Proteome of a low-starch Chlamydomonas reinhardtii strain grown in TAP medium without added salt (1 to 321 of 1931)

Cells of the Chlamydomonas reinhardtii starch-deficient strain CC-4325 (sta1-1) were grown in acetate-containing TAP medium under continuous light. These control cultures received no added NaCl and were harvested at mid-log phase, 18 h after resuspension. The sta1-1 mutation removes the catalytic small subunit of ADP-glucose pyrophosphorylase, so these cells make little starch.

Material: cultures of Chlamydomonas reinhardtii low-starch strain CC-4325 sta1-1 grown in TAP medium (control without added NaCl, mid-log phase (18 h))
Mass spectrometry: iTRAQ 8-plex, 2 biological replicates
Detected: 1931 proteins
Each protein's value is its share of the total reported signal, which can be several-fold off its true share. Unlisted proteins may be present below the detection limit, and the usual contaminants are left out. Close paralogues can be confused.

| symbol | name | share (ppm) |
| --- | --- | --- |
| PSBO | Oxygen-evolving enhancer protein 1, chloroplastic | 9300 |
| EEF1 | Eukaryotic translation elongation factor 1 alpha 1 | 8300 |
| atpB | ATP synthase subunit beta, chloroplastic | 7800 |
| rbcL | Ribulose bisphosphate carboxylase large chain | 7600 |
| ALDCHL | Fructose-bisphosphate aldolase 1, chloroplastic | 6200 |
| PFL1 | Pyruvate-formate lyase | 4900 |
| GAPA | Glyceraldehyde-3-phosphate dehydrogenase A, chloroplastic | 4900 |
| METE | 5-methyltetrahydropteroyltriglutamate--homocysteine methyltransferase | 4800 |
| CHLREDRAFT_145770 | Elongation factor EF-3 | 4800 |
| SAH1 | Adenosylhomocysteinase | 4800 |
| hsp70b | Heat shock protein 70B | 4600 |
| EFG2 | Elongation factor 2 | 4600 |
| TRK1 | Transketolase | 4600 |
| ATP2 | ATP synthase subunit beta, mitochondrial | 4500 |
| PETH | Ferredoxin--NADP reductase, chloroplastic | 4200 |
| PDI | Protein disulfide-isomerase | 4000 |
| ACH1 | Aconitate hydratase, mitochondrial | 3900 |
| PSBP | Oxygen-evolving enhancer protein 2, chloroplastic | 3700 |
| HSP70 | Heat shock 70 kDa protein | 3600 |
| atpA | ATP synthase subunit alpha | 3300 |
| ASA1 | Mitochondrial F1F0 ATP synthase associated 60.6 kDa protein | 3300 |
| PGK1 | Phosphoglycerate kinase, chloroplastic | 3300 |
| PSBQ | Oxygen-evolving enhancer protein 3, chloroplastic | 3200 |
| PETs | Polyprotein of EF-Ts, chloroplastic | 3200 |
| MDH4 | Malate dehydrogenase, mitochondrial | 3100 |
| LciC | Low-CO2 inducible protein | 3000 |
| CAH1 | Carbonic anhydrase 1 | 2900 |
| HSP90A | Heat shock protein 90A | 2900 |
| GP2 | Cell wall protein GP2 | 2800 |
| RPL4 | Ribosomal protein L4 | 2800 |
| METM | S-adenosylmethionine synthase | 2700 |
| RPP0 | 60S acidic ribosomal protein P0 | 2700 |
| psbC | Photosystem II CP43 reaction center protein | 2700 |
| IDA5 | Actin | 2700 |
| CHLREDRAFT_139758 | NAD(P) transhydrogenase | 2700 |
| Rap38 | 38 kDa ribosome-associated protein | 2700 |
| FAP162 | Flagellar associated protein | 2700 |
| PRPL7/L12 | Plastid ribosomal protein L7/L12 | 2600 |
| TUBB1 | Tubulin beta-1/beta-2 chain | 2600 |
| ASA4 | Mitochondrial F1F0 ATP synthase associated 31.2 kDa protein | 2600 |
| VIPP1 | Chloroplast vesicle-inducing protein in plastids 1 | 2600 |
| ADH1 | Dual function alcohol dehydrogenase / acetaldehyde dehydrogenase | 2600 |
| ATPvA1 | Vacuolar ATP synthase, subunit A | 2500 |
| ATPC | ATP synthase gamma chain, chloroplastic | 2500 |
| CMPL1 | Carbamoyl phosphate synthase, large subunit | 2500 |
| tufA | Elongation factor Tu, chloroplastic | 2400 |
| CHLREDRAFT_82920 | Predicted protein | 2400 |
| CSBP | Sedoheptulose-1,7-bisphosphatase, chloroplastic | 2400 |
| Lhcb4 | Chlorophyll a-b binding protein CP29 | 2400 |
| PSAF | Photosystem I reaction center subunit III, chloroplastic | 2400 |
| GSF1 | Ferredoxin-dependent glutamate synthase | 2400 |
| HSP70C | Heat shock protein 70C | 2400 |
| cpn60C | Mitochondrial chaperonin 60 | 2400 |
| PBGD1 | Porphobilinogen deaminase | 2300 |
| YCF39-2 | Pyridine nucleotide binding protein | 2300 |
| AAD1 | Acetohydroxyacid dehydratase | 2300 |
| RPL7a | Ribosomal protein L7a | 2300 |
| MITC14 | Mitochondrial substrate carrier protein | 2300 |
| FTT1 | 14-3-3-like protein | 2300 |
| CIS2 | Citrate synthase | 2300 |
| CHLI | Magnesium-chelatase subunit ChlI, chloroplastic | 2200 |
| rps3 | Small ribosomal subunit protein uS3c | 2200 |
| CHLREDRAFT_184895 | CBS domain-containing protein | 2200 |
| SHMT2 | Serine hydroxymethyltransferase | 2200 |
| psaA | Photosystem I P700 chlorophyll a apoprotein A1 | 2200 |
| CHC1 | Clathrin heavy chain | 2200 |
| CYN38 | Peptidyl-prolyl cis-trans isomerase, cyclophilin-type | 2200 |
| RPL3 | 60S ribosomal protein L3 | 2100 |
| PRKA | Phosphoribulokinase, chloroplastic | 2100 |
| CHLREDRAFT_194611 | Golgi apparatus protein 1 | 2100 |
| VIG1 | Vasa intronic gene | 2100 |
| GSN1 | Glutamate synthase, NADH-dependent | 2100 |
| CP12 | Calvin cycle protein CP12, chloroplastic | 2100 |
| shmt | Serine hydroxymethyltransferase | 2100 |
| PHOA | Alpha-1,4 glucan phosphorylase | 2100 |
| PST1 | Phosphoserine aminotransferase | 2000 |
| CAH5 | Carbonic anhydrase | 2000 |
| FAP24 | Flagellar associated protein | 2000 |
| ENO | Enolase | 1900 |
| MPPA2 | Mitochondrial processing peptidase alpha subunit | 1900 |
| CSP41a | Chloroplast stem-loop-binding protein | 1900 |
| RPL13 | 60S ribosomal protein L13 | 1900 |
| petA | Cytochrome f | 1900 |
| PORA | Protochlorophyllide reductase, chloroplastic | 1800 |
| DLA2 | Dihydrolipoamide acetyltransferase | 1800 |
| MS1 | Malate synthase | 1800 |
| CPN60B2 | Chaperonin 60B2 | 1800 |
| EFG1 | Chloroplast elongation factor G | 1800 |
| CHLREDRAFT_136810 | Geranylgeranyl reductase | 1800 |
| lhcb5 | Chlorophyll a-b binding protein, chloroplastic | 1800 |
| PHOB | Alpha-1,4 glucan phosphorylase | 1800 |
| FTSH2 | Membrane AAA-metalloprotease | 1800 |
| Pmp1 | LciB | 1800 |
| CDC48 | Flagellar associated protein | 1700 |
| ATPF2 | ATP synthase subunit b', chloroplastic | 1700 |
| ICL1 | Isocitrate lyase | 1700 |
| PYC1 | Pyruvate carboxylase | 1700 |
| QCR1 | Ubiquinol:cytochrome c oxidoreductase 50 kDa core 1 subunit | 1700 |
| GCSL | Dihydrolipoyl dehydrogenase | 1700 |
| COPA1 | Coatomer subunit alpha | 1700 |
| GBP1 | G-strand telomere binding protein 1 | 1700 |
| PRX2 | 2-cys peroxiredoxin | 1700 |
| CPN60A | RuBisCO large subunit-binding protein subunit alpha, chloroplastic | 1700 |
| RPL6 | Ribosomal protein L6 | 1700 |
| CHLREDRAFT_139416 | Peptidase M24 domain-containing protein | 1600 |
| ASA3 | Mitochondrial F1F0 ATP synthase associated 36.3 kDa protein | 1600 |
| CHLREDRAFT_192935 | Predicted protein | 1600 |
| ppa1 | Soluble inorganic pyrophosphatase 1, chloroplastic | 1600 |
| CaS | Calcium sensing receptor | 1600 |
| erb14 | 14-3-3 protein | 1600 |
| CHLREDRAFT_122970 | Biotin carboxylase, acetyl-CoA carboxylase component | 1600 |
| CHLREDRAFT_184151 | Glycine-rich RNA-binding protein | 1600 |
| CCT8 | T-complex protein, theta subunit | 1600 |
| CHLREDRAFT_190448 | Predicted protein | 1600 |
| RPL7 | Ribosomal protein L7 | 1600 |
| HSP90B | Heat shock protein 90B | 1600 |
| CHLREDRAFT_168484 | Small ribosomal subunit protein eS1 | 1600 |
| Prps5 | Ribosomal protein S5 | 1600 |
| FTSH1 | Membrane AAA-metalloprotease | 1600 |
| chlH | Magnesium chelatase H subunit | 1500 |
| RPS9 | 40S ribosomal protein S9 | 1500 |
| PRPL6 | Plastid ribosomal protein L6 | 1500 |
| Rca | Ribulose bisphosphate carboxylase/oxygenase activase, chloroplastic | 1500 |
| CHLREDRAFT_145636 | Predicted protein | 1500 |
| BIP1 | Binding protein 1 | 1500 |
| TUBA1/TUBA2 | Tubulin alpha-1 chain | 1500 |
| PDI2 | Protein disulfide isomerase | 1500 |
| RPL13a | Ribosomal protein L13a | 1500 |
| OGD1 | 2-oxoglutarate dehydrogenase, E1 subunit | 1500 |
| ASA2 | Mitochondrial F1F0 ATP synthase associated 45.5 kDa protein | 1500 |
| PETO | Cytochrome b6-f complex subunit petO, chloroplastic | 1500 |
| CHLREDRAFT_192162 | Nucleosome assembly protein | 1500 |
| PRPL10 | Plastid ribosomal protein L10 | 1500 |
| psbD | Photosystem II D2 protein | 1500 |
| CHLREDRAFT_117306 | Predicted protein | 1500 |
| PRPL1 | Ribosomal protein | 1500 |
| S1 | Plastid ribosomal protein S1 | 1500 |
| cop | Chlamyopsin 2 | 1500 |
| RPL9 | Ribosomal protein L9 | 1500 |
| HSP70E | Heat shock protein 70E | 1400 |
| ACS3 | Acetyl-coenzyme A synthetase | 1400 |
| CHLREDRAFT_149734 | C2H2-type domain-containing protein | 1400 |
| DXS1 | 1-deoxy-D-xylulose 5-phosphate synthase | 1400 |
| UBA1 | Ubiquitin-activating enzyme E1 | 1400 |
| GSA | Glutamate-1-semialdehyde 2,1-aminomutase, chloroplastic | 1400 |
| HDS1 | 1-hydroxy-2-methyl-2-(E)-butenyl 4-diphosphate synthase | 1400 |
| PHC2 | Cell wall protein pherophorin-C2 | 1400 |
| CHLREDRAFT_140970 | Predicted protein | 1400 |
| GCSP | Glycine cleavage system, P protein | 1400 |
| HSP70G | ER-located HSP110/SSE-like protein | 1400 |
| psaD | Photosystem I reaction center subunit II, chloroplastic | 1400 |
| CLPB3 | ClpB chaperone, Hsp100 family | 1400 |
| RPL35a | Ribosomal protein L35a | 1400 |
| vppa | Proton-translocating inorganic pyrophosphatase | 1400 |
| RPS13 | Ribosomal protein S13 | 1400 |
| CHLD | Mg-protoporphyrin IX chelatase | 1400 |
| NUOS1 | NADH:ubiquinone oxidoreductase 78 kDa subunit | 1400 |
| CAM1 | Calmodulin | 1400 |
| KAS1 | 3-ketoacyl-CoA-synthase | 1400 |
| TRXM | Thioredoxin M-type, chloroplastic | 1300 |
| ASA7 | Mitochondrial F1F0 ATP synthase associated 19.5 kDa protein | 1300 |
| CHLREDRAFT_130434 | Methylmalonate semi-aldehyde dehydrogenase | 1300 |
| RPL26 | Ribosomal protein L26 | 1300 |
| PRPL3 | Plastid ribosomal protein L3 | 1300 |
| SHKA1 | 3-deoxy-D-arabino-heptulosonate 7-phosphate synthetase | 1300 |
| FMG1-2 | Flagella membrane glycoprotein | 1300 |
| EIF3A | Eukaryotic translation initiation factor 3 subunit A | 1300 |
| AST1 | Aspartate aminotransferase | 1300 |
| psbB | Photosystem II CP47 reaction center protein | 1300 |
| ATPD | ATP synthase delta chain, chloroplastic | 1300 |
| ALS | Acetolactate synthase | 1300 |
| A8JFY9 | Serine glyoxylate aminotransferase | 1200 |
| thioredoxin | Peroxiredoxin | 1200 |
| UBI1/UBI3 | Ubiquitin-ribosomal protein eL40z fusion protein | 1200 |
| CHLREDRAFT_146232 | Uncharacterized protein | 1200 |
| RPL27 | 60S ribosomal protein L27 | 1200 |
| CHLREDRAFT_101528 | 6-phosphogluconolactonase-like protein | 1200 |
| PGI1 | Glucose-6-phosphate isomerase | 1200 |
| PSRP-1 | Plastid-specific ribosomal protein 1 | 1200 |
| CHLREDRAFT_178671 | Predicted protein | 1200 |
| AHD1 | Bifunctional aspartate kinase/homoserine dehydrogenase | 1200 |
| RPL10 | Ribosomal protein L10 | 1200 |
| FAP | Fatty acid photodecarboxylase, chloroplastic | 1200 |
| PURA | Adenylosuccinate synthetase, chloroplastic | 1200 |
| AAI1 | Acetohydroxy acid isomeroreductase | 1200 |
| EIF3C | Eukaryotic initiation factor | 1200 |
| TEF30 | Predicted protein | 1200 |
| EIF3B | Eukaryotic translation initiation factor 3 subunit B | 1200 |
| GAPC | Glyceraldehyde-3-phosphate dehydrogenase, cytosolic | 1200 |
| STA2 | Starch synthase, chloroplastic/amyloplastic | 1200 |
| RPS4 | 40S ribosomal protein S4 | 1200 |
| A8J0N7 | Phosphoenolpyruvate carboxykinase, splice variant | 1200 |
| RPS14 | Small ribosomal subunit protein uS11 | 1200 |
| PMA2 | Plasma membrane ATPase | 1200 |
| RPL21 | Ribosomal protein L21 | 1200 |
| HEMB | Delta-aminolevulinic acid dehydratase, chloroplastic | 1200 |
| CPN23 | Chaperonin 23 | 1200 |
| FEA2 | Fe-assimilating protein 2 | 1200 |
| CHLREDRAFT_131059 | AIR synthase-related protein | 1200 |
| AGT1 | Alanine-glyoxylate transaminase | 1200 |
| TEF14 | Thylakoid lumenal protein | 1200 |
| rpl2 | Large ribosomal subunit protein uL2c | 1200 |
| SEP1 | Septin-like protein | 1100 |
| RPL18a | 60S ribosomal protein L18a | 1100 |
| RPS6 | 40S ribosomal protein S6 | 1100 |
| A8J841 | Hydroxymethylpyrimidine phosphate synthase | 1100 |
| ARF1 | ADP-ribosylation factor 1 | 1100 |
| PSRP-3 | Plastid-specific ribosomal protein 3 | 1100 |
| HSP90C | Heat shock protein 90C | 1100 |
| CHLREDRAFT_191617 | Aspartyl-tRNA synthetase | 1100 |
| PSAG | Photosystem I reaction center subunit V, chloroplastic | 1100 |
| CHLREDRAFT_138493 | Lysine--tRNA ligase | 1100 |
| rpl5 | Large ribosomal subunit protein uL5c | 1100 |
| PRPL15 | Plastid ribosomal protein L15 | 1100 |
| ULP1 | Uncharacterized lumenal polypeptide | 1100 |
| GLN1 | Glutamine synthetase cytosolic isozyme | 1100 |
| GBLP | Small ribosomal subunit protein RACK1 | 1100 |
| RPL14 | Ribosomal protein L14 | 1100 |
| ATPvB | Vacuolar ATP synthase subunit B | 1100 |
| ATP3 | F1F0 ATP synthase gamma subunit | 1100 |
| GDH | Glycolate dehydrogenase | 1100 |
| CHLREDRAFT_144600 | Predicted protein | 1100 |
| CHLREDRAFT_119597 | Predicted protein | 1100 |
| CDPK1 | Calcium-dependent protein kinase 1 | 1100 |
| RPP2 | Acidic ribosomal protein P2 | 1100 |
| ATO1 | Acetyl-CoA acyltransferase | 1100 |
| ABT | ADP,ATP carrier protein | 1100 |
| PCR1 | Pyrroline-5-carboxylate reductase | 1100 |
| GLN2 | Glutamine synthetase, chloroplastic | 1100 |
| CHLREDRAFT_38643 | Predicted protein | 1100 |
| PYK1 | Pyruvate kinase | 1100 |
| ATPvE | Vacuolar ATP synthase subunit E | 1100 |
| THI1 | Thiamine thiazole synthase, chloroplastic | 1100 |
| CHLREDRAFT_152568 | Predicted protein | 1000 |
| CAT | Catalase | 1000 |
| CHLREDRAFT_184945 | Acetyl-CoA carboxylase | 1000 |
| PRPL11 | Plastid ribosomal protein L11 | 1000 |
| rps2-1 | Small ribosomal subunit protein uS2c | 1000 |
| SDH2 | Succinate dehydrogenase [ubiquinone] iron-sulfur subunit, mitochondrial | 1000 |
| PRPL4 | Plastid ribosomal protein L4 | 1000 |
| CHLREDRAFT_154370 | DEK-C domain-containing protein | 1000 |
| NOP56 | Nucleolar protein, component of C/D snoRNPs | 1000 |
| CHLREDRAFT_193364 | FAD-binding domain-containing protein | 1000 |
| SDH1 | Succinate dehydrogenase [ubiquinone] flavoprotein subunit, mitochondrial | 1000 |
| CYN20-1 | Peptidyl-prolyl cis-trans isomerase | 1000 |
| ATS1 | ATP sulfurylase Ats1 | 1000 |
| LEU2 | Isopropylmalate synthase | 1000 |
| STA1 | Glucose-1-phosphate adenylyltransferase | 1000 |
| PMH1 | Plasma membrane ATPase | 1000 |
| TIC40 | Translocon component Tic40-related protein | 1000 |
| AAT1 | Alanine aminotransferase | 1000 |
| FOX1 | Ferroxidase-like protein | 1000 |
| GCST | Aminomethyltransferase | 1000 |
| CGE1 | GrpE protein homolog | 990 |
| METH1 | Cobalamin-dependent methionine synthase | 990 |
| NUOA9 | NADH:ubiquinone oxidoreductase 39 kDa subunit | 980 |
| Q4U1D9 | Soluble starch synthase III | 970 |
| CHLREDRAFT_191987 | N-acetyl-gamma-glutamyl-phosphate reductase | 970 |
| Q3HTK2 | Pherophorin-C5 protein | 960 |
| SUFC | Iron-sulfur cluster assembly protein | 960 |
| A8HVU5 | Phosphoglyceromutase | 960 |
| FBP1 | Fructose-1,6-bisphosphatase | 960 |
| CHLREDRAFT_144677 | Predicted protein | 960 |
| CHLREDRAFT_167047 | Predicted protein | 960 |
| THS1 | Threonine synthase | 960 |
| ASSD1 | Aspartate semialdehyde dehydrogenase | 960 |
| RPL28 | Ribosomal protein L28 | 960 |
| GLH1 | Glycoside-hydrolase-like protein | 950 |
| CHLREDRAFT_132158 | Predicted protein | 950 |
| CHLREDRAFT_188942 | Eukaryotic initiation factor 4A-like protein | 950 |
| CHLREDRAFT_111269 | Predicted protein | 950 |
| atpF | ATP synthase subunit b, chloroplastic | 950 |
| SMT1 | Methyltransferase | 950 |
| PRPS17 | Plastid ribosomal protein S17 | 940 |
| CHLREDRAFT_127172 | Voltage-dependent anion-selective channel protein | 940 |
| CHLREDRAFT_140252 | Asparagine synthase | 940 |
| HLA8 | High light-induced nuclease | 930 |
| CHLREDRAFT_111330 | Methylenetetrahydrofolate reductase | 930 |
| RPS11 | Ribosomal protein S11 | 920 |
| PHOT | Phototropin | 920 |
| EZY22 | NAD-dependent epimerase/dehydratase | 920 |
| SHMT3 | Serine hydroxymethyltransferase | 920 |
| CHLREDRAFT_193467 | Inosine-5-monophosphate dehydrogenase | 920 |
| EIF4G | Eukaryotic initiation factor | 910 |
| ATPvG | Transmembrane ATPase | 910 |
| CHLI2 | Mg-protoporphyrin IX chelatase | 910 |
| ACP2 | Acyl carrier protein | 910 |
| LCI5 | Low-CO2-inducible protein | 900 |
| ch3-II/ch3-IV/ch3-I | Histone H3 type 2 | 900 |
| NUO5 | NADH:ubiquinone oxidoreductase 24 kD subunit | 900 |
| Q84X74 | Mitochondrial phosphate carrier 1, minor isoform | 900 |
| CMPS1 | Carbamoyl phosphate synthase, small subunit | 900 |
| NOP1 | Nucleolar protein, component of C/D snoRNPs | 900 |
| CHLREDRAFT_140850 | Cyanobacterial aminoacyl-tRNA synthetase CAAD domain-containing protein | 890 |
| PETE | Plastocyanin, chloroplastic | 890 |
| FAP102 | Flagellar associated protein | 890 |
| A8J5F7 | 6-phosphogluconate dehydrogenase, decarboxylating | 890 |
| A8J8Z1 | Phosphoglucomutase | 890 |
| Ppc2 | Phosphoenolpyruvate carboxylase 2 | 890 |
| HPR1 | Hydroxypyruvate reductase | 890 |
| RPS8 | 40S ribosomal protein S8 | 880 |
| FBA1 | Fructose-bisphosphate aldolase | 870 |
| RPL10A | Large ribosomal subunit protein uL1 | 870 |
| IPA1 | Importin subunit alpha | 870 |
| RPI1 | Ribose-5-phosphate isomerase | 870 |
| CHLREDRAFT_135609 | Aldehyde dehydrogenase | 870 |
| TEF8 | TPM domain-containing protein | 870 |
| RPL27a | Ribosomal protein L27a | 870 |
| psaB | Photosystem I P700 chlorophyll a apoprotein A2 | 860 |
| CHLREDRAFT_95661 | Predicted protein | 860 |
| CHLREDRAFT_186231 | Predicted protein | 850 |
| COPD1 | Delta-cop | 850 |
| THF1 | Inositol phosphatase-like protein | 850 |
| cnapl | Chloroplast nucleosome assembly protein-like | 840 |
| CHLREDRAFT_112806 | Photosystem II stability/assembly factor HCF136 | 840 |
| UAP56 | Subunit of exon junction complex | 840 |
| PDC1 | Mitochondrial pyruvate dehydrogenase complex, E1 component, alpha subunit | 840 |
| TIC110 | 110 kDa translocon of chloroplast envelope inner membrane | 840 |
| Q84X71 | CR074 protein | 830 |
| CHLREDRAFT_192620 | Predicted protein | 830 |
| GDIC1 | Rab GDP dissociation inhibitor protein | 830 |

Values are each protein's percentage share of the total signal. PSBO has the largest share, and photosynthetic proteins are prominent near the top, including the Rubisco large chain, chloroplast ATP synthase and ferredoxin-NADP reductase, alongside the translation factor EEF1. Calvin–Benson enzymes such as aldolase, GAPA and transketolase follow, together with mitochondrial ATP synthase, aconitase and malate dehydrogenase. That mix fits cells that draw on both light and acetate.